**Pseudomonas aeruginosa rplN, Large ribosomal subunit protein uL14**

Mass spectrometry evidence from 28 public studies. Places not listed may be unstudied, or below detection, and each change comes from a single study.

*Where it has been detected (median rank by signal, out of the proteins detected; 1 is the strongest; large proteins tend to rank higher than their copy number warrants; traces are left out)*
* cultured cells (Pseudomonas aeruginosa with Pseudomonas phage phiKZ) | rank 30 of 3000 (2 studies, 14 to 45)
* intracellular in epithelial cells (Pseudomonas aeruginosa with Homo sapiens) | rank 69 of 4200 (1 study)
* cultured cells (Pseudomonas aeruginosa with Pseudomonas phage WCHPA-P1) | rank 66 of 3400 (1 study)
* cultured cells | rank 110 of 2500 (20 studies, middle half 70 to 140)
* pellicle biofilm | rank 540 of 1800 (1 study)

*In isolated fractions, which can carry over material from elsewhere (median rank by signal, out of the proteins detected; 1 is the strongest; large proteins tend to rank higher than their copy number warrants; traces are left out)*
* cultured cells, membranes | rank 40 of 2000 (2 studies, 35 to 44)
* cultured cells, soluble fraction | rank 52 of 2200 (1 study)
* cultured cells, extracellular vesicles | rank 90 of 1500 (2 studies, 46 to 130)
* cultured cells, polyphosphate granule-enriched pellet | rank 96 of 720 (1 study)
* cultured cells, cell surface | rank 200 of 930 (1 study)

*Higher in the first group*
* oxaborole-resistant mutant 10 vs wild type, in Pseudomonas aeruginosa cultured in LB medium to early stationary phase: 1.5-fold (n=4)
* oxaborole-resistant mutant 11 vs wild type, in Pseudomonas aeruginosa cultured in LB medium to early stationary phase: 1.5-fold (n=4)
* nutrient-replete growth vs 48 h nitrogen starvation, in Pseudomonas aeruginosa UCBPP-PA14 cells in MOPS minimal medium: 3.6-fold (n=4)

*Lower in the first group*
* 6 h vs 1 h of growth, in Pseudomonas aeruginosa PA14 liquid cultures: 2.4-fold (n=4)
* 10 h vs 1 h of growth, in Pseudomonas aeruginosa PA14 liquid cultures: 2.8-fold (n=4)